Title: CL 17:1_18:1_18:1_18:1

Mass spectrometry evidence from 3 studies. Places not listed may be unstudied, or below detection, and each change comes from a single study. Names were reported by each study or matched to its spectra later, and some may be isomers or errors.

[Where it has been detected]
* A549 cells (Homo sapiens); 2 studies
* A549 cells (Homo sapiens with Rickettsia parkeri); 1 study
* RCC4 cells (Homo sapiens); 1 study